Title: CURT1B – Protein CURVATURE THYLAKOID 1B, chloroplastic, Arabidopsis thaliana [Q8LCA1]

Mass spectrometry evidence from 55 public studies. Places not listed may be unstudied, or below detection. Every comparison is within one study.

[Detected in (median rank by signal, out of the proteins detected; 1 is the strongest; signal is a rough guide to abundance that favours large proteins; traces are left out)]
- shoot; no. 310 of 4100 (6 studies, 130 to 840)
- whole plant; no. 390 of 4600 (5 studies, 54 to 2500)
- leaf; no. 310 of 2600 (13 studies, middle half 170 to 480)
- seedling; no. 500 of 3800 (15 studies, middle half 240 to 680)
- rosette; no. 610 of 3800 (3 studies, 260 to 810)
- seedling (Arabidopsis thaliana with Actinacidiphila cocklensis); no. 770 of 2400 (1 study)
- seedling (Arabidopsis thaliana with Actinacidiphila bryophytorum); no. 850 of 2400 (1 study)
- dry seed; no. 1100 of 2800 (1 study)
- seed; no. 1900 of 7800 (1 study)
- leaf epidermis (Arabidopsis thaliana with Fusarium graminearum); no. 1400 of 3600 (1 study)
- leaf epidermis; no. 1500 of 3700 (1 study)
- root; no. 2900 of 4700 (2 studies, 1900 to 3900)

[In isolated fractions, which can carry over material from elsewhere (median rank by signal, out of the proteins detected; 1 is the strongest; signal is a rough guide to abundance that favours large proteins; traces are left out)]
- chloroplasts; no. 67 of 3700 (1 study)
- shoot, thylakoids; no. 62 of 2600 (1 study)
- leaf, thylakoid membranes; no. 48 of 1100 (3 studies, 47 to 120)
- leaf, thylakoid BN-PAGE band 1; no. 33 of 460 (1 study)
- leaf, thylakoid BN-PAGE band 2; no. 37 of 440 (1 study)
- leaf, thylakoid BN-PAGE band 3; no. 47 of 380 (1 study)
- seed, polysomes; no. 390 of 5300 (1 study)
- leaf, membranes; no. 730 of 2600 (1 study)

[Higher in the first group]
- 24 h white light vs 0 h (etiolated) — whole seedlings of Arabidopsis thaliana Col-0 grown 3 days in the dark — 8.5-fold (n=3)
- 48 h white light vs 0 h (etiolated) — whole seedlings of Arabidopsis thaliana Col-0 grown 3 days in the dark — 13-fold (n=3)
- 72 h white light vs 0 h (etiolated) — whole seedlings of Arabidopsis thaliana Col-0 grown 3 days in the dark — 30-fold (n=3)
- 96 h white light vs 0 h (etiolated) — whole seedlings of Arabidopsis thaliana Col-0 grown 3 days in the dark — 34-fold (n=3)

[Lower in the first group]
- combined high light and chilling stress (72 h) vs control conditions, in Col-0 — rosette leaves of Arabidopsis thaliana Col-0 plants — 1.7-fold (n=3)
- iron deficiency vs control — rosette leaves of hydroponically grown Arabidopsis thaliana Col-0 plants — 2.1-fold (n=4)
- simultaneous copper and iron deficiency vs control — rosette leaves of hydroponically grown Arabidopsis thaliana Col-0 plants — 1.9-fold (n=4)
- pNHP1 line vs wild type — leaves of 28-day-old Arabidopsis thaliana plants — 1.7-fold (n=3)
- pNHP2 line vs wild type — leaves of 28-day-old Arabidopsis thaliana plants — 1.7-fold (n=3)
- gnat7 knockout vs wild type — rosette leaves of 7-week-old Arabidopsis thaliana Col-0 plants grown in short days — 1.6-fold (n=4)
- imbibed (48 h) vs after-ripened seeds, monosomal fraction — seeds of Arabidopsis thaliana accession Cvi-0 — 3.1-fold (n=3)
- Cvi-0 vs Col-0, imbibed seeds, monosomal fraction — seeds of Arabidopsis thaliana accession Cvi-0 vs seeds of Arabidopsis thaliana accession Col-0 — 7.1-fold (n=3)
- Cvi-0 vs Col-0, imbibed seeds, polysomal fraction — seeds of Arabidopsis thaliana accession Cvi-0 vs seeds of Arabidopsis thaliana accession Col-0 — 3-fold (n=3)
- clpc1 mutant vs wild type — seedlings of Arabidopsis thaliana Col-0 — 1.7-fold (n=3)
- gun1-101 clpc1 double mutant (20 days) vs wild type (11 days) — seedlings of Arabidopsis thaliana Col-0 — 1.9-fold (n=3)
- 150 mM NaCl for 2 days vs untreated, in Col-0 — seedlings of Arabidopsis thaliana Col-0 — 1.9-fold (n=3)
- lincomycin vs untreated, in Col-0 — 6-day-old Arabidopsis thaliana Col-0 seedlings — 14-fold (n=3)
- lincomycin vs untreated, in gun1-102 mutant — 6-day-old Arabidopsis thaliana gun1-102 mutant seedlings — 12-fold (n=3)
- var1-1 mutant vs wild type, under cold stress at 12 °C — whole Arabidopsis thaliana plants — 3.5-fold (n=3)
- proUBQ10::sfGFP-MfnG (OMY-producing) vs wild type — shoots of 14-day-old Arabidopsis thaliana seedlings grown on MS Gelzan plates — 2.3-fold (n=3)
- nitrogen starvation vs control with nitrogen — Arabidopsis thaliana Col-0 plants — 4.4-fold (n=4)
- nitrogen starvation vs control with nitrogen, in atg5 knockout — Arabidopsis thaliana plants — 4.5-fold (n=4)
- nitrogen starvation vs control with nitrogen, in atg7 knockout — Arabidopsis thaliana plants — 2.8-fold (n=4)
- nitrogen starvation vs control with nitrogen, in atg8 nine-gene mutant — Arabidopsis thaliana plants — 3.8-fold (n=4)

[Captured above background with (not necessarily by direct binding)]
- SWP73B-YFP pull-down vs YFP-only control — anti-GFP pull-downs from three-week-old Arabidopsis thaliana plants — 4.3-fold (n=6)

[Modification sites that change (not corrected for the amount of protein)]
- K162 ubiquitination (K-ε-GG) (Q8LCA1): dexamethasone (10 µM, 6 h, VND7 induction) vs mock, in VND7-VP16-GR line — 10-day-old Arabidopsis thaliana seedlings — 1.8-fold lower (n=4)